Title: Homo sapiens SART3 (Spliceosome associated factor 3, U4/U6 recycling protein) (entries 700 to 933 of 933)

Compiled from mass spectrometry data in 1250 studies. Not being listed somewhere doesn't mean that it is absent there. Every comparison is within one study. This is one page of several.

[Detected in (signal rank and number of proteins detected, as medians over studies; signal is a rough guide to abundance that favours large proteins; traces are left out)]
- SaOS-2 cells | no. 2800 of 7000 (1 study)
- anterior lens capsule | no. 2400 of 5500 (1 study)
- epithelial cells | no. 1800 of 2900 (1 study)
- KGN cells | no. 2200 of 4600 (2 studies, 1500 to 3000)
- jejunal enteroids | no. 2700 of 6700 (1 study)
- parietal cortex | no. 2000 of 3700 (1 study)
- microglia | no. 2900 of 7200 (1 study)
- iris | no. 1800 of 2800 (1 study)
- SNU-387 cells | no. 2700 of 6300 (2 studies, 2500 to 2900)
- SK-HEP-1 cells | no. 2100 of 3600 (1 study)
- pancreatic stellate cells | no. 2200 of 4200 (1 study)
- BeWo b30 cells | no. 2200 of 4000 (1 study)
- HEK293T cells (Homo sapiens with Severe acute respiratory syndrome coronavirus 2) | no. 2500 of 5200 (1 study)
- monocyte-derived mature dendritic cells | no. 2200 of 3900 (1 study)
- HCC1937 cells | no. 2200 of 4100 (1 study)
- glomerulus | no. 1900 of 2900 (2 studies, 1100 to 2700)
- Tig120 fibroblasts | no. 2000 of 3500 (1 study)
- MDA-MB-415 cells | no. 2200 of 4000 (1 study)
- Huh-7 Lunet cells | no. 1800 of 2700 (1 study)
- monocytes (Homo sapiens with Zika virus) | no. 1900 of 2800 (1 study)
- epidermis of skin equivalent | no. 2100 of 3700 (1 study)
- HCT-15 cells | no. 2700 of 5900 (2 studies, 1200 to 4200)
- temporal cortex | no. 2500 of 4800 (2 studies, 2400 to 2600)
- Huh7 xenograft tumor (Homo sapiens with Mus musculus) | no. 2400 of 4400 (1 study)
- dorsolateral prefrontal cortex | no. 1900 of 2800 (1 study)
- EA.hy926 cells | no. 3200 of 7900 (2 studies, 1000 to 5400)
- fibroblastic foci | no. 1900 of 2700 (1 study)
- iPSC-derived macrophages | no. 2600 of 5300 (3 studies, 2100 to 2700)
- myocardium | no. 1900 of 2800 (1 study)
- HGEK-16 gingival keratinocytes (Homo sapiens with Aggregatibacter aphrophilus with Aggregatibacter actinomycetemcomitans) | no. 2100 of 3300 (1 study)
- hepatocytes | no. 2500 of 4500 (5 studies, 1300 to 3000)
- liver | no. 2600 of 4800 (17 studies, middle half 2000 to 3100)
- myoblasts (Homo sapiens with Zika virus) | no. 2100 of 3300 (1 study)
- SK-MEL-2 cells | no. 3000 of 6600 (1 study)
- primary hepatocytes | no. 2800 of 5400 (2 studies, 2600 to 2900)
- interventricular septum | no. 2800 of 5400 (1 study)
- HGEK-16 gingival keratinocytes (Homo sapiens with Aggregatibacter actinomycetemcomitans) | no. 2200 of 3300 (1 study)
- EGI-1 cells | no. 2900 of 5800 (1 study)
- mature monocyte-derived dendritic cells | no. 2400 of 3800 (1 study)
- olfactory bulb | no. 2300 of 3300 (1 study)
- bone marrow mesenchymal progenitor cells | no. 2300 of 3500 (1 study)
- jejunal mucosa | no. 3200 of 6400 (1 study)
- jejunal enterocytes | no. 3100 of 6200 (1 study)
- OV231 cells | no. 3400 of 7200 (1 study)
- PEO1 cells | no. 3200 of 6300 (1 study)
- thoracic aorta | no. 3400 of 6800 (1 study)
- coronary artery smooth muscle cells | no. 2400 of 3600 (2 studies, 2400 to 2500)
- right atrial appendage | no. 2600 of 3900 (1 study)
- CuFi-5 cells | no. 2500 of 3700 (1 study)
- rectal cancer | no. 2700 of 4000 (1 study)
- bile duct | no. 3000 of 4600 (1 study)
- carotid atherosclerotic plaque | no. 3000 of 4400 (1 study)
- aortic smooth muscle cells | no. 3300 of 5300 (1 study)
- germinal vesicle oocytes | no. 3500 of 6000 (1 study)
- 2-cell embryo | no. 3700 of 6100 (1 study)
- blastocyst | no. 3900 of 5800 (1 study)

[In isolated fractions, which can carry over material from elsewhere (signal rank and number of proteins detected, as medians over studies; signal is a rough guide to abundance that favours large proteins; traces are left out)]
- Huh7 cells, cytoplasm | no. 250 of 5700 (1 study)
- stomach, ultrafiltrate below 10 kDa | no. 250 of 1700 (1 study)
- fibroblasts, nucleus (Homo sapiens with Murine respirovirus) | no. 500 of 6600 (1 study)
- fibroblasts, nucleus | no. 500 of 6600 (1 study)
- rhabdomyosarcoma cells, membranes | no. 440 of 4500 (1 study)
- HEK293 cells, exported nanoparticle-condensate complexes | no. 330 of 2500 (1 study)
- HCT116 cells, nucleus | no. 390 of 2900 (2 studies, 120 to 650)
- pancreatic cancer cell lines, nucleus | no. 420 of 2800 (1 study)
- HCT116 cells, cytoplasm | no. 470 of 3200 (1 study)
- K562 cells, NP-40-soluble fraction | no. 620 of 5400 (1 study)
- iPSC-derived cortical neurons, insoluble fraction | no. 490 of 3200 (1 study)
- HEK293T cells, microsomes | no. 710 of 6400 (1 study)
- SU-DHL-5 cells, chromatin | no. 530 of 3400 (1 study)
- naive pluripotent stem cells, chromatin | no. 820 of 5600 (1 study)
- HEK293 cells, cytosol | no. 660 of 3500 (1 study)
- kidney organoids, extracellular matrix | no. 670 of 3500 (1 study)
- colorectal cancer cell lines, culture medium | no. 720 of 4100 (1 study)
- angular gyrus, sarkosyl-insoluble fraction | no. 980 of 7500 (1 study)
- pancreatic cancer cell lines, culture medium | no. 730 of 4100 (1 study)
- U2OS cells, nucleus | no. 630 of 3100 (1 study)
- lung cancer cell lines, culture medium | no. 750 of 4100 (1 study)
- HEK293 cells, chromatin | no. 780 of 4500 (1 study)
- ARH-77 cells, cell surface | no. 590 of 2500 (1 study)
- HBEC34-KT cells, culture medium | no. 840 of 5000 (1 study)
- HEK293T cells, FUS droplets | no. 580 of 2400 (1 study)
- kidney organoids, cellular fraction | no. 790 of 4100 (1 study)
- MDS-L cells, nucleus | no. 620 of 2400 (1 study)
- MCF-7 cells, extracellular vesicles | no. 560 of 2000 (1 study)
- LNCaP cells, extracellular vesicles | no. 810 of 3800 (1 study)
- MDA-MB-231 cells, culture medium | no. 680 of 2700 (1 study)
- cancer-associated fibroblasts, culture medium | no. 850 of 4100 (1 study)
- IMR-90 cells, insoluble fraction | no. 1100 of 7300 (1 study)
- NCI-H358 cells in decellularized lung scaffold, extracellular matrix extract (Homo sapiens with Rattus norvegicus) | no. 730 of 3000 (1 study)
- MDA-MB-231 cells, membranes | no. 890 of 4300 (1 study)
- HEK293 cells, nucleoplasm | no. 800 of 3400 (1 study)
- AMO-1 cells, cell surface | no. 750 of 3000 (2 studies, 700 to 810)
- HAP1 cells, nucleus | no. 700 of 2400 (1 study)
- BLaER1 cells, chromatin | no. 990 of 4800 (1 study)
- fetal cortex cerebroids, insoluble extracellular matrix fraction | no. 730 of 2500 (1 study)
- PC-3 cells, extracellular vesicles | no. 880 of 3600 (1 study)
- HNSCC cell lines, culture medium | no. 840 of 3000 (1 study)
- RPMI 8226 cells, cell surface | no. 920 of 3400 (1 study)
- HEK293F cells, nucleus | no. 1200 of 5100 (1 study)
- fibroblasts, cytosol | no. 1400 of 6100 (1 study)
- HEK293 cells, soluble fraction | no. 1200 of 4300 (1 study)
- MDA-MB-231 cells, nucleus | no. 1200 of 4600 (1 study)
- fibroblasts, cytosol (Homo sapiens with Murine respirovirus) | no. 1400 of 5900 (1 study)
- Huh7 cells, nucleus | no. 1300 of 4200 (1 study)
- PC-3 cells, membranes | no. 1400 of 4600 (1 study)
- engineered vascular tissue, ECM-enriched extract (guanidine) | no. 1800 of 7800 (1 study)
- foreskin fibroblasts, cytoplasm | no. 1700 of 5900 (1 study)
- engineered vascular tissue, soluble extract | no. 2300 of 8100 (1 study)

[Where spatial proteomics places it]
- nucleus | NCI-H1568 cells, NCI-H1975 cells, NCI-H2009 cells, NCI-H727 cells, liver, SGBS adipocytes, SGBS preadipocytes
- cytosol | A549 cells

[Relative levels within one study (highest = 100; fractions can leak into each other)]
- embryoid bodies 100, embryonic stem cells 86, foreskin fibroblasts 56
- ACHN cells 100, Caki-1 cells 44, A-498 cells 38, ECRF24 cells 36, down to Caki-2 cells 27
- ML-2 cells 100, NB4 cells 99, SET-2 cells 79, Kasumi-1 cells 74, down to MM1 cells 25
- A375 cells 100, RPMI-7951 cells 76, SK-MEL-3 cells 72, G-361 cells 71, down to SK-MEL-1 cells 31
- 2102Ep cells 100, embryonic stem cells 76, foreskin fibroblasts 17
- white adipose tissue 100, stromal vascular fraction 39, adipocytes 8
- HCT116 cells 100, HEK293T cells 64, RPE1 cells 46, U2OS cells 46
- HepG2 cells 100, HuH-6 cells 83, Hep3B cells 83, PLC/PRF/5 cells 80, down to SNU-387 cells 44
- K562 cells 100, MCF7 cells 98, SK-MEL-147 cells 76, A431 cells 75, down to SK-MEL-2 cells 41
- AsPC-1 cells 100, MIA PaCa-2 cells 65, PANC-1 cells 64, SW1990 cells 42, down to HPAC cells 42
- HepG2 cells 100, Huh-6 cells 83, Hep3B cells 83, PLC/PRF/5 cells 80, down to SNU-387 cells 43
- GIN31 cells 100, GIN8 cells 71, GIN28 cells 47, astrocytes 34
- A2780 cells 100, IGROV1 cells 94, OVSAHO cells 93, NIH:OVCAR-3 cells 76, down to CaOV3 cells 44
- gastric tumor tissue immune cells 100, gastric tumor stroma 54, gastric tumor tissue 47
- fractions of neural stem cells: cytosol 100, whole 88, nucleus 40
- fractions of HEK293T cells: microsomes 100, whole 70, REEP5-positive ER membrane vesicles 53
- fractions of HEK293T cells: microsomes 100, whole 43, SEC61b-positive ER membrane vesicles 42
- fractions of MDA-MB-231 cells: small extracellular vesicles 100, large extracellular vesicles 87, blebbisomes 26, motile vesicles 26

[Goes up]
- FBL knockdown vs scrambled control, 96 h [cultured human cells]: 1.3× (n=3)
- 30 days of differentiation vs undifferentiated stem cells [human neocortex-derived neuroepithelial stem cell cultures]: 1.6× (n=3)
- heat shock vs control [crude chromatin fraction of human HEK293 cells]: 1.9× (n=3)
- heat shock followed by recovery vs control [crude chromatin fraction of human HEK293 cells]: 1.7× (n=3)
- MLN4924 vs DMSO in complete medium [human HEK293T cells]: 1.7× (n=4)
- HNF4A DNA-binding domain deletion vs wild type, at day 9 [hepatic progenitor cells (day 9 of differentiation) derived from human embryonic stem cells]: 1.8× (n=4)
- HNF4A DNA-binding domain deletion vs wild type, at day 16 [immature hepatocytes (day 16 of differentiation) derived from human embryonic stem cells]: 1.5× (n=4)
- 25 µM mitragynine (24 h) vs DMSO vehicle [human HT-29 colorectal adenocarcinoma cells]: 1.6× (n=5)
- day 7 vs day 0 of differentiation [human imBMEP-A immortalized bone marrow erythroid progenitor cells]: 1.7× (n=8)
- iPSC 201B7 vs parental dermal fibroblasts [human induced pluripotent stem cells 201B7 vs human dermal fibroblasts HDF1388 in culture]: 1.8× (n=3)
- differentiation day 2 (48 h) vs proliferating myoblasts (day -1) [immortalized human KM155C25 skeletal muscle satellite cells]: 1.3× (n=3)
- differentiation day 3 (72 h) vs proliferating myoblasts (day -1) [immortalized human KM155C25 skeletal muscle satellite cells]: 1.5× (n=3)
- differentiation day 4 (96 h) vs proliferating myoblasts (day -1) [immortalized human KM155C25 skeletal muscle satellite cells]: 1.5× (n=3)
- hepatocellular carcinoma tumor vs adjacent non-tumor tissue [liver tissue from patients with hepatocellular carcinoma]: 2.3× (n=124)
- lymphocyte-rich hepatocellular carcinoma vs adjacent normal tissue [formalin-fixed paraffin-embedded liver tissue from patients with hepatocellular carcinoma]: 2.2× (n=13)
- compound T (48 h) vs DMSO [human LNCaP cells]: 1.5× (n=3)
- large cell neuroendocrine carcinoma vs adenocarcinoma [early-stage non-small cell lung cancer tumours]: 1.3× (n=10)
- acinar cell carcinoma vs normal [formalin-fixed paraffin-embedded pancreas tissue from people]: 3.3× (n=9)
- pancreatoblastoma vs normal [formalin-fixed paraffin-embedded pancreas tissue from people]: 5× (n=9)
- pancreatic ductal adenocarcinoma vs normal [formalin-fixed paraffin-embedded pancreas tissue from people]: 1.5× (n=9)
- 5 uM brequinar (7 days) vs DMSO [human PaTu-8902 pancreatic cancer cells]: 1.4× (n=3)
- HFrEF with right ventricular dysfunction vs non-failing donor hearts [right ventricular myocardium of human hearts]: 1.7× (n=10)
- 10 µM TBBPA vs DMSO (8 days) [in vitro differentiated human SGBS adipocytes]: 1.9× (n=4)
- 10 µM TCBPA vs DMSO (8 days) [in vitro differentiated human SGBS adipocytes]: 1.7× (n=4)
- oxaliplatin vs untreated, both with OGT knockdown [human SW620 colorectal cancer cells]: 2.2× (n=3)
- SW620 vs SW480 cells [human SW620 colorectal adenocarcinoma cells vs human SW480 colorectal adenocarcinoma cells]: 1.4× (n=3)
- Pladienolide B (1.5 nM, 48 h) vs untreated [human SW620 colorectal adenocarcinoma cells]: 1.3× (n=3)
- hypospermatogenesis vs obstructive azoospermia with normal spermatogenesis [formalin-fixed paraffin-embedded testis biopsies from men with azoospermia]: 1.9× (n=9)
- Sertoli cell only syndrome vs obstructive azoospermia with normal spermatogenesis [formalin-fixed paraffin-embedded testis biopsies from men with azoospermia]: 3.1× (n=9)

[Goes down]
- ulcerative colitis affected area vs control [ascending colon biopsies from pediatric patients]: 2× (n=30)
- EBV infection (2 days) vs uninfected [primary B cells isolated from human peripheral blood and cultured]: 1.4× (n=3)
- EBV infection (4 days) vs uninfected [primary B cells isolated from human peripheral blood and cultured]: 1.7× (n=3)
- EBV infection (7 days) vs uninfected [primary B cells isolated from human peripheral blood and cultured]: 1.6× (n=3)
- EBV infection (14 days) vs uninfected [primary B cells isolated from human peripheral blood and cultured]: 1.6× (n=3)
- EBV infection (28 days) vs uninfected [primary B cells isolated from human peripheral blood and cultured]: 1.6× (n=3)
- doxycycline-induced EWSR1-ERG knockdown vs untreated [human CHLA-25 Ewing sarcoma cells with doxycycline-inducible EWSR1-ERG shRNA]: 1.8× (n=3)
- 96 h after BCR stimulation vs before stimulation [primary chronic lymphocytic leukemia B cells from peripheral blood of patients, cultured ex vivo]: 1.7× (n=6)
- 3D bioreactor vs 2D plate culture, supermeres [conditioned medium of human DiFi colorectal cancer cells]: quantified only in Supermere 2D (n=3)
- doxycycline-induced EWSR1-ERG knockdown vs untreated [human EW-3 Ewing sarcoma cells with doxycycline-inducible EWSR1-ERG shRNA]: 1.8× (n=3)
- day 12 of hepatogenic differentiation vs day 0 undifferentiated [human induced pluripotent stem cells undergoing hepatogenic differentiation]: 1.7× (n=4)
- day 12 of HC3X differentiation vs day 0 undifferentiated [human induced pluripotent stem cells undergoing hepatogenic differentiation]: 1.9× (n=4)
- HNF4A SUMO consensus motif mutant (K365R, D367A) vs wild type, at day 9 [hepatic progenitor cells (day 9 of differentiation) derived from human embryonic stem cells]: 1.7× (n=4)
- ATG12 knockout vs wild type [day-12 induced neurons derived from human H9 embryonic stem cells]: 1.4× (n=3)
- day 60 vs day 5 of maturation, wild type [human iPSC-derived cardiomyocytes]: 1.7× (n=3)
- day 5 vs day 0 of doxycycline-induced NGN3 differentiation [human NGN3-inducible iPSC-derived neurons (NGN3m line) differentiated in culture]: 1.6× (n=3)
- day 5 vs day 3 of doxycycline-induced NGN3 differentiation [human NGN3-inducible iPSC-derived neurons (NGN3m line) differentiated in culture]: 1.9× (n=3)
- day 9 of differentiation vs day 0 iPSCs [human Ff-I01 iPSCs differentiated into hepatocyte-like cells in 2D culture]: 1.3× (n=3)
- day 11 of differentiation vs day 0 iPSCs [human Ff-I01 iPSCs differentiated into hepatocyte-like cells in 2D culture]: 1.5× (n=3)
- day 13 of differentiation vs day 0 iPSCs [human Ff-I01 iPSCs differentiated into hepatocyte-like cells in 2D culture]: 1.9× (n=3)
- day 17 of differentiation vs day 0 iPSCs [human Ff-I01 iPSCs differentiated into hepatocyte-like cells in 2D culture]: 2.1× (n=2)
- day 21 of differentiation vs day 0 iPSCs [human Ff-I01 iPSCs differentiated into hepatocyte-like cells in 2D culture]: 2× (n=3)
- MYLIP knockdown vs non-targeting control [lysosomes isolated by Lyso-IP from human K562 CRISPRi cells (total lysosomal extract)]: 1.3× (n=3)
- ATP6V1E1 knockdown vs non-targeting control [lysosomes isolated by Lyso-IP from human K562 CRISPRi cells (total lysosomal extract)]: 1.4× (n=3)
- RUNX1 depletion vs control [RNA-crosslinked protein interphase (OOPS) from human KU812 cells]: 1.4× (n=3)
- classical Hodgkin lymphoma cells vs small lymphocytic lymphoma cells [laser-microdissected cells from FFPE lymph node tissue of a patient with composite lymphoma]: 2.5× (n=4, technical repeats)
- cisplatin-resistant vs cisplatin-sensitive [human MDA-MB-231 triple-negative breast cancer cells]: 1.6× (n=3)
- cisplatin-resistant vs cisplatin-sensitive [human MDA-MB-231 triple-negative breast cancer cells]: 1.9× (n=3)
- palbociclib (7 days) vs DMSO, in serum-containing medium [human MDA-MB-231 breast cancer cells]: 1.6× (n=2)
- palbociclib (7 days) vs DMSO, serum-free medium for the last 24 h [human MDA-MB-231 breast cancer cells]: 1.5× (n=3)
- formalin-fixed paraffin-embedded vs fresh frozen preservation [WHO grade I meningioma tumour tissue from patients]: 1.8× (n=8)
- leiomyosarcoma vs undifferentiated pleomorphic sarcoma [formalin-fixed paraffin-embedded soft tissue sarcoma tumours from patients]: 1.8× (n=10)
- synovial sarcoma vs undifferentiated pleomorphic sarcoma [formalin-fixed paraffin-embedded soft tissue sarcoma tumours from patients]: 1.9× (n=8)
- aging vs control [human WI-38 fibroblast cells]: 1.5×

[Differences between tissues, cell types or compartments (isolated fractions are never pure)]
- embryonal carcinoma cells vs foreskin fibroblasts [Homo sapiens]: 5.6× higher (n=3)
- primary adipocytes vs stromal vascular fraction [Homo sapiens]: 3.9× lower (n=7)
- membrane/organelle fraction vs cytosol, resting cells [Homo sapiens CD4+ T cells]: 1.6× higher (n=3)
- nucleus vs cytoplasm in mock-infected cells [Homo sapiens cultured cells]: 1.5× higher (n=4)
- exomeres vs extracellular vesicle pellet, 2D culture [conditioned medium of human DiFi colorectal cancer cells]: 7.6× higher (n=3)
- supermeres vs extracellular vesicle pellet, 2D culture [conditioned medium of human DiFi colorectal cancer cells]: 7.4× higher (n=3)
- embryonic stem cells vs foreskin fibroblasts [Homo sapiens]: 4.1× higher (n=3)
- epithelium overlying fibroblastic foci vs IPF alveoli [laser-capture microdissected formalin-fixed lung tissue from humans]: 3× higher (n=11)
- fibroblasts vs iPSCs [Homo sapiens]: 1.3× lower (n=3)
- foreskin fibroblasts vs H9 embryonic stem cells [Homo sapiens]: 1.5× lower (n=3)
- foreskin fibroblasts vs HS980 embryonic stem cells [Homo sapiens]: 1.4× lower (n=3)
- nuclear fraction vs cytoplasmic fraction [Homo sapiens HEK293F cells]: 2.4× higher (n=4)
- microsomes vs cell lysate [human HEK293T cells expressing cleavable epitope-tagged REEP5]: 1.4× higher (n=3)
- microsomes vs cell lysate [human HEK293T cells expressing cleavable epitope-tagged SEC61b]: 2.2× higher (n=3)
- HepG2 cells vs PH5CH hepatocytes [Homo sapiens]: 1.6× higher (n=3)
- neurites vs somata, wild-type ZNF804A [Homo sapiens iPSC-derived cortical neurons]: 2× lower (n=5)
- KURAMOCHI vs CAOV3 cells [Homo sapiens]: 1.6× higher (n=6)
- CD44-negative GLAST-negative oligodendrocyte-like cells vs CD44-positive GLAST-positive astrocyte-like cells [sorted cells of the IDH1-mutant astrocytoma-derived line LGG275 after growth factor withdrawal]: 1.7× higher (n=3)
- MoVes vs small EVs [extracellular vesicles from human MDA-MB-231 breast cancer cells]: 3.2× lower (n=3)
- monocytes vs CD8+ T cells [Homo sapiens]: 1.6× lower (n=4)
- nucleus vs whole cell input [human neural stem cells]: 2.1× lower (n=4)
- nucleus vs cytosol [human neural stem cells]: 2.5× lower (n=4)
- stroma vs tumor epithelium [Homo sapiens]: 2.1× lower (n=15)
- PC3 vs 22RV1 cells, both vehicle controls in full medium [Homo sapiens]: 8.9× higher (n=2)

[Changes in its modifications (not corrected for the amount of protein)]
- K586 acetylation (Q15020): MS-275 (3 µM, 24 h) vs untreated [human HAP1 cells]: 1.5× lower (n=3)
- S10 phosphorylation (Q15020): activation for 6 h vs unstimulated [human Jurkat T cells]: 1.8× higher (n=3)
- S10 phosphorylation (Q15020): okadaic acid vs untreated [human retinal pigment epithelial cells]: 1.7× lower (n=3)
- S16 phosphorylation (Q15020): RICTOR shRNA vs scrambled shRNA, both not irradiated [human ACHN kidney cancer cells with RICTOR shRNA vs human ACHN kidney cancer cells with scrambled shRNA]: 15× lower (n=4)
- S650 phosphorylation (Q15020): 10% serum (10 min) vs untreated [human cardiac myocytes (HCM) in culture]: 36× higher (n=4)
- S650 phosphorylation (Q15020): vvDD-IL2 vaccinia virus infection vs mock [human PANC-1 pancreatic carcinoma cells]: 1.5× higher (n=4)
- S650 phosphorylation (Q15020): SCF (8 min) vs untreated [human skin-derived mast cells cultured from skin]: quantified only in SCF 8 min (n=3)
- S650 phosphorylation (Q15020): SCF (30 min) vs untreated [human skin-derived mast cells cultured from skin]: quantified only in SCF 30 min (n=3)
- S650 phosphorylation (Q15020): SCF (8 min) vs untreated [human skin-derived mast cells cultured from foreskin tissue]: quantified only in SCF 8 min (n=3)
- S650 phosphorylation (Q15020): SCF (30 min) vs untreated [human skin-derived mast cells cultured from foreskin tissue]: quantified only in SCF 30 min (n=3)
- S769 phosphorylation (Q15020): 10% serum (10 min) vs untreated [human ML-1 cells]: 2.1× lower (n=4)
- S795 phosphorylation (Q15020): SCF (8 min) vs untreated [human skin-derived mast cells cultured from skin]: quantified only in SCF 8 min (n=3)
- S8 phosphorylation (Q15020): CT45 siRNA vs control siRNA, untreated [human 59M ovarian cancer cells]: 2.3× higher (n=4)
- S8 phosphorylation (Q15020): 8 days vs 0 min of differentiation [human pluripotent stem cells differentiating into cerebral organoids]: 1.6× lower (n=4)
- S924 phosphorylation (Q15020): 10% serum (10 min) vs untreated [human cardiac myocytes (HCM) in culture]: 5× higher (n=4)
- T3 phosphorylation (Q15020): USP7 inhibitor (2 h) vs untreated [human retinal pigment epithelial cells]: 1.4× lower (n=3)
- T3 phosphorylation (Q15020): USP7 inhibitor (4 h) vs untreated [human retinal pigment epithelial cells]: 1.6× lower (n=2)
- T3 phosphorylation (Q15020): okadaic acid vs untreated [human retinal pigment epithelial cells]: 1.5× lower (n=3)
- T657 phosphorylation (Q15020): 10% serum (10 min) vs untreated [human ML-1 cells]: 2.2× higher (n=4)